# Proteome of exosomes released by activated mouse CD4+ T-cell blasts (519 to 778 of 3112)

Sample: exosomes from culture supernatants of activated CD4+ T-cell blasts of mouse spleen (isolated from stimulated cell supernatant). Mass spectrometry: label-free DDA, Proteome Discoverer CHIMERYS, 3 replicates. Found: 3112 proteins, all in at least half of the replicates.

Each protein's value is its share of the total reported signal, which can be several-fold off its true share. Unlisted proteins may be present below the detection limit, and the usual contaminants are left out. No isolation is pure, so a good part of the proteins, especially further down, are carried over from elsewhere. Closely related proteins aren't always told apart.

Gene	Protein name	Amount (%)	Seen in	Known location
Abcc1	Multidrug resistance-associated protein 1	0.018	3/3	cell membrane and basolateral cell membrane
Ccr7	C-C chemokine receptor type 7	0.018	3/3	cell membrane
Dpysl2	Dihydropyrimidinase-related protein 2	0.017	3/3	cytoplasm and cytosol
S100a10	Protein S100-A10	0.017	2/3	
Golga7	Golgin subfamily A member 7	0.017	3/3	Golgi
Ptpra	Receptor-type tyrosine-protein phosphatase alpha	0.017	3/3	cell membrane and cell junction
Vps4b	Vacuolar protein sorting-associated protein 4B	0.017	3/3	late endosome membrane
Bub1b	Mitotic checkpoint serine/threonine-protein kinase BUB1 beta	0.017	3/3	cytoplasm and nucleus
Rpl5	Large ribosomal subunit protein uL18	0.017	3/3	cytoplasm and nucleus
Srrm1	Serine/arginine repetitive matrix protein 1	0.017	3/3	nucleus
Ppp1r16b	Protein phosphatase 1 regulatory inhibitor subunit 16B	0.017	3/3	cell membrane and nucleus
Capza1	F-actin-capping protein subunit alpha-1	0.017	3/3	cytoplasm and cytoskeleton
Itga4	Integrin alpha-4	0.017	3/3	membrane
Kit	Mast/stem cell growth factor receptor Kit	0.017	3/3	cell membrane and cytoplasm
Rbm39	RNA-binding protein 39	0.017	3/3	nucleus
Anp32a	Acidic leucine-rich nuclear phosphoprotein 32 family member A	0.017	3/3	nucleus and cytoplasm
Hnrnpa3	Heterogeneous nuclear ribonucleoprotein A3	0.017	3/3	nucleus
Samhd1	Deoxynucleoside triphosphate triphosphohydrolase SAMHD1	0.017	3/3	nucleus and chromosome
Jak1	Tyrosine-protein kinase JAK1	0.016	3/3	endomembrane system
Lta4h	Leukotriene A-4 hydrolase	0.016	3/3	cytoplasm
Tra2b	Transformer-2 protein homolog beta	0.016	3/3	nucleus
Kcnab2	Voltage-gated potassium channel subunit beta-2	0.016	3/3	cytoplasm and membrane
Psma1	Proteasome subunit alpha type-1	0.016	3/3	cytoplasm and nucleus
Dync1h1	Cytoplasmic dynein 1 heavy chain 1	0.016	3/3	cytoplasm and cytoskeleton
Riox2	Ribosomal oxygenase 2	0.016	3/3	nucleus and nucleolus
Rheb	GTP-binding protein Rheb	0.016	3/3	endomembrane system and lysosome
Rpl23a	Large ribosomal subunit protein uL23	0.016	3/3	cytoplasm and nucleus
Mvp	Major vault protein	0.016	3/3	cytoplasm and nucleus
Cldnd1	Claudin domain-containing protein 1	0.016	3/3	cell junction and tight junction
Tapbp	Tapasin	0.016	3/3	endoplasmic reticulum
Ddost	Dolichyl-diphosphooligosaccharide--protein glycosyltransferase 48 kDa subunit	0.016	3/3	endoplasmic reticulum
Clec2d	C-type lectin domain family 2 member D	0.016	3/3	cell membrane
Stub1	E3 ubiquitin-protein ligase CHIP	0.016	3/3	cytoplasm and nucleus
Cul3	Cullin-3	0.016	3/3	nucleus and Golgi
Man2a1	Alpha-mannosidase 2	0.016	3/3	Golgi
Ccr5	C-C chemokine receptor type 5	0.016	3/3	cell membrane
Srrt	Serrate RNA effector molecule homolog	0.016	3/3	nucleus and nucleoplasm
Snap23	Synaptosomal-associated protein 23	0.015	3/3	cell membrane and synapse
Ube3a	Ubiquitin-protein ligase E3A	0.015	3/3	cytoplasm and nucleus
Rftn1	Raftlin	0.015	3/3	cell membrane and cytoplasm
Rps10	Small ribosomal subunit protein eS10	0.015	3/3	cytoplasm and nucleus
Psmb2	Proteasome subunit beta type-2	0.015	3/3	cytoplasm and nucleus
Mapre1	Microtubule-associated protein RP/EB family member 1	0.015	3/3	cytoplasm and cytoskeleton
Hsd17b12	Very-long-chain 3-oxoacyl-CoA reductase	0.015	3/3	endoplasmic reticulum
Glo1	Lactoylglutathione lyase	0.015	3/3	
Clcn3	H(+)/Cl(-) exchange transporter 3	0.015	3/3	cytoplasmic vesicle and secretory vesicle membrane
Scarb1	Scavenger receptor class B member 1	0.015	3/3	cell membrane and membrane
Vasp	Vasodilator-stimulated phosphoprotein	0.015	3/3	cytoplasm and cytoskeleton
Kif14	Kinesin-like protein KIF14	0.015	3/3	nucleus and cytoplasm
Atp2b4	Plasma membrane calcium-transporting ATPase 4	0.015	3/3	membrane and cell projection
Rpl23	Large ribosomal subunit protein uL14	0.015	3/3	cytoplasm
Sec61a1	Protein transport protein Sec61 subunit alpha isoform 1	0.015	3/3	endoplasmic reticulum
Tmed5	Transmembrane emp24 domain-containing protein 5	0.015	3/3	endoplasmic reticulum and Golgi
Tbc1d10c	Carabin	0.015	3/3	
Emc1	ER membrane protein complex subunit 1	0.015	3/3	endoplasmic reticulum
Por	NADPH--cytochrome P450 reductase	0.015	3/3	endoplasmic reticulum
Sema4d	Semaphorin-4D	0.015	3/3	cell membrane
Rars1	Arginine--tRNA ligase, cytoplasmic	0.015	3/3	cytoplasm and cytosol
Bin2	Bridging integrator 2	0.015	3/3	cytoplasm and cell projection
Rpl24	Large ribosomal subunit protein eL24	0.015	3/3	cytoplasm
Hnrnpul2	Heterogeneous nuclear ribonucleoprotein U-like protein 2	0.015	3/3	nucleus
Rps23	Small ribosomal subunit protein uS12	0.015	3/3	cytoplasm and cytosol
Diaph1	Protein diaphanous homolog 1	0.015	3/3	cell membrane and cell projection
Snrnp70	U1 small nuclear ribonucleoprotein 70 kDa	0.014	3/3	nucleus and nucleoplasm
H1-4	Histone H1.4	0.014	3/3	nucleus and chromosome
Rap2b	Ras-related protein Rap-2b	0.014	3/3	recycling endosome membrane
Pygl	Glycogen phosphorylase, liver form	0.014	3/3	cytoplasm and cytosol
Snrnp200	U5 small nuclear ribonucleoprotein 200 kDa helicase	0.014	3/3	nucleus
Lasp1	LIM and SH3 domain protein 1	0.014	3/3	cytoplasm and cell cortex
Was	Actin nucleation-promoting factor WAS	0.014	3/3	cytoplasm and cytoskeleton
Armc8	Armadillo repeat-containing protein 8	0.014	3/3	nucleus and cytoplasm
Ano6	Anoctamin-6	0.014	3/3	cell membrane
Kif11	Kinesin-like protein KIF11	0.014	3/3	cytoplasm and cytoskeleton
Acat1	Acetyl-CoA acetyltransferase, mitochondrial	0.014	3/3	mitochondrion
Stk26	Serine/threonine-protein kinase 26	0.014	3/3	cytoplasm and Golgi
Cd226	CD226 antigen	0.014	3/3	cell membrane
Gusb	Beta-glucuronidase	0.014	3/3	lysosome and endoplasmic reticulum
Gmfb	Glia maturation factor beta	0.014	3/3	
Trmt11	tRNA (guanine(10)-N(2))-methyltransferase TRMT11	0.014	3/3	cytoplasm
Pfkp	ATP-dependent 6-phosphofructokinase, platelet type	0.014	3/3	cytoplasm
Cul1	Cullin-1	0.014	3/3	
Zap70	Tyrosine-protein kinase ZAP-70	0.014	3/3	cytoplasm and cell membrane
Kras	GTPase KRas	0.014	3/3	cell membrane and endomembrane system
Atp6v1a	V-type proton ATPase catalytic subunit A	0.014	3/3	cytoplasm and cytosol
Yipf3	Protein YIPF3	0.014	3/3	cell membrane and Golgi
Slc38a2	Sodium-coupled neutral amino acid symporter 2	0.014	3/3	cell membrane
Rpl27a	Large ribosomal subunit protein uL15	0.014	3/3	cytoplasm
Grk6	G protein-coupled receptor kinase 6	0.014	3/3	membrane
Arf4	ADP-ribosylation factor 4	0.014	3/3	Golgi and membrane
Atp2a2	Sarcoplasmic/endoplasmic reticulum calcium ATPase 2	0.013	3/3	endoplasmic reticulum and sarcoplasmic reticulum membrane
Snx9	Sorting nexin-9	0.013	3/3	cytoplasmic vesicle membrane and cell membrane
Rab2a	Ras-related protein Rab-2A	0.013	3/3	endoplasmic reticulum and melanosome
Atp11c	Phospholipid-transporting ATPase 11C	0.013	3/3	cell membrane and endoplasmic reticulum
Sod1	Superoxide dismutase [Cu-Zn]	0.013	3/3	cytoplasm and nucleus
Gsk3b	Glycogen synthase kinase-3 beta	0.013	3/3	cytoplasm and nucleus
Tut4	Terminal uridylyltransferase 4	0.013	3/3	nucleus and cytoplasm
Plaa	Phospholipase A-2-activating protein	0.013	3/3	nucleus and cytoplasm
Pdcl3	Phosducin-like protein 3	0.013	3/3	cytoplasm and perinuclear region
Slc52a2	Solute carrier family 52, riboflavin transporter, member 2	0.013	3/3	cell membrane
Ddx5	Probable ATP-dependent RNA helicase DDX5	0.013	3/3	nucleus and nucleolus
Psma7	Proteasome subunit alpha type-7	0.013	3/3	cytoplasm and nucleus
Inpp5d	Phosphatidylinositol 3,4,5-trisphosphate 5-phosphatase 1	0.013	3/3	cytoplasm and cell membrane
Immt	MICOS complex subunit Mic60	0.013	3/3	mitochondrion
Chmp3	Charged multivesicular body protein 3	0.013	3/3	cytoplasm and cytosol
Lman1	Protein ERGIC-53	0.013	3/3	endoplasmic reticulum and Golgi
Themis	Protein THEMIS	0.013	3/3	cytoplasm and nucleus
Ehd3	EH domain-containing protein 3	0.013	3/3	recycling endosome membrane and cell membrane
Fkbp4	Peptidyl-prolyl cis-trans isomerase FKBP4	0.013	3/3	cytoplasm and cytosol
Arhgap1	Rho GTPase-activating protein 1	0.013	3/3	cytoplasm
Dgka	Diacylglycerol kinase alpha	0.013	3/3	cytoplasm and cytosol
Nptn	Neuroplastin	0.013	3/3	cell membrane and postsynaptic density
Nsdhl	Sterol-4-alpha-carboxylate 3-dehydrogenase, decarboxylating	0.013	3/3	endoplasmic reticulum and lipid droplet
Srp54	Signal recognition particle subunit SRP54	0.013	3/3	nucleus and cytoplasm
Rttn	Rotatin	0.013	3/3	cytoplasm and cytoskeleton
Xpr1	Solute carrier family 53 member 1	0.013	3/3	cell membrane
Mcm6	DNA replication licensing factor MCM6	0.013	3/3	nucleus and chromosome
Ppp1r18	Phostensin	0.013	3/3	cytoplasm and cytoskeleton
Blmh	Bleomycin hydrolase	0.012	3/3	cytoplasm and cytoplasmic granule
Ddx1	ATP-dependent RNA helicase DDX1	0.012	3/3	nucleus and cytoplasm
Sugt1	Protein SGT1 homolog	0.012	3/3	cytoplasm and nucleus
Mdh2	Malate dehydrogenase, mitochondrial	0.012	3/3	mitochondrion
Rbm5	RNA-binding protein 5	0.012	3/3	nucleus
Ppp1r7	Protein phosphatase 1 regulatory subunit 7	0.012	3/3	nucleus
Ebp	3-beta-hydroxysteroid-Delta(8),Delta(7)-isomerase	0.012	3/3	endoplasmic reticulum and nucleus
Gvin1	Interferon-induced very large GTPase 1	0.012	3/3	cytoplasm and cytosol
Rps20	Small ribosomal subunit protein uS10	0.012	3/3	cytoplasm
Chmp1a	Charged multivesicular body protein 1a	0.012	3/3	cytoplasm and endosome membrane
Wasf2	Actin-binding protein WASF2	0.012	3/3	cytoplasm and cytoskeleton
Fh	Fumarate hydratase, mitochondrial	0.012	3/3	mitochondrion and cytoplasm
Ahctf1	Protein ELYS	0.012	3/3	chromosome and centromere
Rpl34	Large ribosomal subunit protein eL34	0.012	3/3	cytoplasm and cytosol
Tap2	Antigen peptide transporter 2	0.012	3/3	endoplasmic reticulum
Psmd13	26S proteasome non-ATPase regulatory subunit 13	0.012	3/3	
Psmd3	26S proteasome non-ATPase regulatory subunit 3	0.012	3/3	
Rhof	Rho-related GTP-binding protein RhoF	0.012	3/3	cell membrane and cytoplasm
Hnrnpa0	Heterogeneous nuclear ribonucleoprotein A0	0.012	3/3	nucleus
Aqp9	Aquaporin-9	0.012	3/3	cell membrane and basolateral cell membrane
Psmd11	26S proteasome non-ATPase regulatory subunit 11	0.012	3/3	
Mthfd1	C-1-tetrahydrofolate synthase, cytoplasmic	0.012	3/3	cytoplasm
Ppib	Peptidyl-prolyl cis-trans isomerase B	0.012	3/3	endoplasmic reticulum and melanosome
Riok1	Serine/threonine-protein kinase RIO1	0.012	3/3	cytoplasm and cytosol
Sec63	Translocation protein SEC63 homolog	0.012	3/3	endoplasmic reticulum
Slco3a1	Solute carrier organic anion transporter family member 3A1	0.012	3/3	basolateral cell membrane and apical cell membrane
Irgm1	Immunity-related GTPase family M protein 1	0.012	3/3	Golgi and cell membrane
Lsp1	Lymphocyte-specific protein 1	0.012	3/3	cell membrane
Pgm1	Phosphoglucomutase-1	0.012	3/3	cytoplasm
Gsto1	Glutathione S-transferase omega-1	0.012	3/3	cytoplasm and cytosol
Rps13	Small ribosomal subunit protein uS15	0.012	3/3	cytoplasm and nucleus
Dnajc2	DnaJ homolog subfamily C member 2	0.012	3/3	nucleus and cytoplasm
Itgb7	Integrin beta-7	0.012	3/3	cell membrane
Khsrp	Far upstream element-binding protein 2	0.012	3/3	nucleus and cytoplasm
Psmd6	26S proteasome non-ATPase regulatory subunit 6	0.012	3/3	
Rp2	Protein XRP2	0.012	3/3	cell membrane and cell projection
Igtp	Immunity-related GTPase family M protein 3	0.011	3/3	endoplasmic reticulum and cytoplasmic vesicle membrane
Ttc7a	Tetratricopeptide repeat protein 7A	0.011	3/3	cytoplasm and cell membrane
Ifng	Interferon gamma	0.011	3/3	secreted
Rps15	Small ribosomal subunit protein uS19	0.011	3/3	cytoplasm
Psmb7	Proteasome subunit beta type-7	0.011	3/3	cytoplasm and nucleus
Pcbp1	Poly(rC)-binding protein 1	0.011	3/3	nucleus and cytoplasm
Rasa3	Ras GTPase-activating protein 3	0.011	3/3	
Psma5	Proteasome subunit alpha type-5	0.011	3/3	cytoplasm and nucleus
Arrb2	Beta-arrestin-2	0.011	3/3	cytoplasm and nucleus
Hras	GTPase HRas	0.011	3/3	cell membrane and Golgi
Osgep	tRNA N6-adenosine threonylcarbamoyltransferase	0.011	3/3	cytoplasm and nucleus
Atp5pb	ATP synthase peripheral stalk subunit b, mitochondrial	0.011	3/3	mitochondrion
Dapk3	Death-associated protein kinase 3	0.011	3/3	nucleus and pml body
Ube2n	Ubiquitin-conjugating enzyme E2 N	0.011	3/3	nucleus and cytoplasm
Brd9	Bromodomain-containing protein 9	0.011	3/3	nucleus
Rpl27	Large ribosomal subunit protein eL27	0.011	3/3	cytoplasm and cytosol
Fas	Tumor necrosis factor receptor superfamily member 6	0.011	3/3	cell membrane and membrane raft
Psme1	Proteasome activator complex subunit 1	0.011	3/3	
Fabp5	Fatty acid-binding protein 5	0.011	3/3	cytoplasm and nucleus
Srsf2	Serine/arginine-rich splicing factor 2	0.011	3/3	nucleus and nucleoplasm
Eif3c	Eukaryotic translation initiation factor 3 subunit C	0.011	3/3	cytoplasm
Psat1	Phosphoserine aminotransferase	0.011	3/3	
Septin9	Septin-9	0.011	3/3	cytoplasm and cytoskeleton
Hbs1l	HBS1-like protein	0.011	3/3	cytoplasm
Serinc1	Serine incorporator 1	0.011	3/3	endoplasmic reticulum
Hmgcs1	Hydroxymethylglutaryl-CoA synthase, cytoplasmic	0.011	3/3	cytoplasm
Ppp1r9b	Neurabin-2	0.011	3/3	cytoplasm and cytoskeleton
Impdh2	Inosine-5'-monophosphate dehydrogenase 2	0.011	3/3	cytoplasm and nucleus
Tecr	Very-long-chain enoyl-CoA reductase	0.011	3/3	endoplasmic reticulum
Dhx30	ATP-dependent RNA helicase DHX30	0.011	3/3	cytoplasm and mitochondrion
Srpra	Signal recognition particle receptor subunit alpha	0.011	3/3	endoplasmic reticulum
Sars1	Serine--tRNA ligase, cytoplasmic	0.011	3/3	cytoplasm and nucleus
Rack1	Small ribosomal subunit protein RACK1	0.011	3/3	cell membrane and cytoplasm
Slamf6	SLAM family member 6	0.011	3/3	cell membrane
Tprn	Taperin	0.011	3/3	cell projection and stereocilium
Arpc1a	Actin-related protein 2/3 complex subunit 1A	0.011	3/3	cytoplasm and cytoskeleton
Vamp8	Vesicle-associated membrane protein 8	0.011	3/3	lysosome and late endosome membrane
Gimap3	GTPase IMAP family member 3	0.011	3/3	endoplasmic reticulum
Plcl2	Inactive phospholipase C-like protein 2	0.011	3/3	cytoplasm
Pitrm1	Presequence protease, mitochondrial	0.011	3/3	mitochondrion
Trac	T-cell receptor alpha chain constant	0.011	3/3	cell membrane
B4galnt1	Beta-1,4 N-acetylgalactosaminyltransferase 1	0.011	3/3	Golgi
Mvb12a	Multivesicular body subunit 12A	0.01	3/3	cytoplasm and cytoskeleton
Hycc1	Hyccin	0.01	3/3	cytoplasm and cytosol
Snd1	Staphylococcal nuclease domain-containing protein 1	0.01	3/3	cytoplasm and nucleus
Ascc3	Activating signal cointegrator 1 complex subunit 3	0.01	3/3	nucleus and cytoplasm
Cyp51a1	Lanosterol 14-alpha demethylase	0.01	3/3	endoplasmic reticulum and microsome membrane
Ddb1	DNA damage-binding protein 1	0.01	3/3	cytoplasm and nucleus
F2r	Proteinase-activated receptor 1	0.01	3/3	cell membrane
Psen1	Presenilin-1	0.01	3/3	endoplasmic reticulum and Golgi
Cnnm2	Metal transporter CNNM2	0.01	3/3	cell membrane
Arhgap18	Rho GTPase-activating protein 18	0.01	3/3	cytoplasm
Helz	Probable helicase with zinc finger domain	0.01	3/3	nucleus
Rps25	Small ribosomal subunit protein eS25	0.01	3/3	cytoplasm
Got2	Aspartate aminotransferase, mitochondrial	0.01	3/3	mitochondrion and cell membrane
Cdk6	Cyclin-dependent kinase 6	0.01	3/3	cytoplasm and nucleus
Rpl35a	Large ribosomal subunit protein eL33	0.01	3/3	cytoplasm
Vti1b	Vesicle transport through interaction with t-SNAREs homolog 1B	0.01	3/3	early endosome membrane and late endosome membrane
Prkca	Protein kinase C alpha type	0.01	3/3	cytoplasm and cell membrane
Dctn1	Dynactin subunit 1	0.01	3/3	cytoplasm and cytoskeleton
Pals2	Protein PALS2	0.01	3/3	membrane
H2-T23	H-2 class I histocompatibility antigen, D-37 alpha chain	0.01	3/3	membrane
Tnfaip8l2	Tumor necrosis factor alpha-induced protein 8-like protein 2	0.0099	3/3	cytoplasm and nucleus
Ube2l3	Ubiquitin-conjugating enzyme E2 L3	0.0099	3/3	nucleus and cytoplasm
Dpp3	Dipeptidyl peptidase 3	0.0099	3/3	cytoplasm and cytosol
Pdcd6	Programmed cell death protein 6	0.0099	3/3	endoplasmic reticulum and cytoplasmic vesicle
Abcc4	ATP-binding cassette sub-family C member 4	0.0099	3/3	basolateral cell membrane and apical cell membrane
Psmb1	Proteasome subunit beta type-1	0.0099	3/3	cytoplasm and nucleus
Mtx1	Metaxin-1	0.0099	3/3	mitochondrion
Vps29	Vacuolar protein sorting-associated protein 29	0.0099	3/3	cytoplasm and membrane
Chmp1b2	Charged multivesicular body protein 1B2	0.0099	3/3	cytoplasm and cytosol
Nt5e	5'-nucleotidase	0.0098	3/3	cell membrane
Arl6ip5	PRA1 family protein 3	0.0098	3/3	endoplasmic reticulum and cell membrane
Ssb	Lupus La protein homolog	0.0098	3/3	nucleus
Khdrbs1	KH domain-containing, RNA-binding, signal transduction-associated protein 1	0.0097	3/3	nucleus and cytoplasm
Acly	ATP-citrate synthase	0.0097	3/3	cytoplasm and cytosol
Napa	Alpha-soluble NSF attachment protein	0.0097	3/3	cell membrane
Stmn1	Stathmin	0.0096	3/3	cytoplasm and cytoskeleton
Psma6	Proteasome subunit alpha type-6	0.0096	3/3	cytoplasm and nucleus
Rhbdf2	Inactive rhomboid protein 2	0.0096	3/3	endoplasmic reticulum
Psma3	Proteasome subunit alpha type-3	0.0095	3/3	cytoplasm and nucleus
Zdhhc5	Palmitoyltransferase ZDHHC5	0.0095	3/3	cell membrane
Sell	L-selectin	0.0095	3/3	cell membrane
Gspt1	Eukaryotic peptide chain release factor GTP-binding subunit ERF3A	0.0095	3/3	
Hint1	Adenosine 5'-monophosphoramidase HINT1	0.0094	3/3	cytoplasm and nucleus
Anapc1	Anaphase-promoting complex subunit 1	0.0094	3/3	
Sntb2	Beta-2-syntrophin	0.0094	3/3	membrane and cytoplasmic vesicle
Tnfrsf4	Tumor necrosis factor receptor superfamily member 4	0.0094	3/3	membrane
Septin7	Septin-7	0.0094	3/3	cytoplasm and chromosome
Ap2b1	AP-2 complex subunit beta	0.0093	3/3	cell membrane and membrane
Lat	Linker for activation of T-cells family member 1	0.0093	3/3	cell membrane
Tm9sf2	Transmembrane 9 superfamily member 2	0.0093	3/3	endosome membrane and Golgi
Arf6	ADP-ribosylation factor 6	0.0093	3/3	cytoplasm and cytosol
Csk	Tyrosine-protein kinase CSK	0.0092	3/3	cytoplasm and cell membrane
Acbd3	Golgi resident protein GCP60	0.0092	3/3	Golgi and mitochondrion
Tes	Testin	0.0092	3/3	cytoplasm and cell junction
Eif2s1	Eukaryotic translation initiation factor 2 subunit 1	0.0092	3/3	cytoplasm and stress granule
Treml2	Trem-like transcript 2 protein	0.0092	3/3	cell membrane
Myo9b	Unconventional myosin-IXb	0.0091	3/3	cytoplasm and cell cortex
Smarca4	SWI/SNF-related matrix-associated actin-dependent regulator of chromatin subfamily A member 4	0.0091	3/3	nucleus
Ddx10	Probable ATP-dependent RNA helicase DDX10	0.0091	3/3	cytoplasm and nucleus
Hdac2	Histone deacetylase 2	0.0091	3/3	nucleus and cytoplasm
Nudc	Nuclear migration protein nudC	0.0091	3/3	cytoplasm and cytoskeleton
Cndp2	Cytosolic non-specific dipeptidase	0.0091	3/3	cytoplasm
Gpr171	G-protein coupled receptor 171	0.0091	3/3	cell membrane
Arhgap45	Rho GTPase-activating protein 45	0.009	3/3	cytoplasm and cell projection
Trim28	Transcription intermediary factor 1-beta	0.009	3/3	nucleus